== Oryza sativa Os06g0247800 dynamin GTPase ==

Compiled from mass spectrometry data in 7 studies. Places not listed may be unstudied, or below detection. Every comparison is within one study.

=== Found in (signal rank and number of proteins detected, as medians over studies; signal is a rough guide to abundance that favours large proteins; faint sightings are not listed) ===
- leaf; no. 700 of 7700 (4 studies, 560 to 6300)
- seed; no. 790 of 6000 (1 study)
- shoot (Oryza sativa with Rhizoctonia solani); no. 1300 of 4300 (1 study)
- shoot; no. 1400 of 4300 (1 study)
- cultured cells; no. 1100 of 1900 (1 study)
- seedling; no. 2600 of 4200 (1 study)

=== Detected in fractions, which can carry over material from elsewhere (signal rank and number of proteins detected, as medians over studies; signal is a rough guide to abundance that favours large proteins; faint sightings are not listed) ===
- shoot, extracellular vesicles (Oryza sativa with Rhizoctonia solani); no. 680 of 3300 (1 study)
- shoot, extracellular vesicles; no. 750 of 3900 (1 study)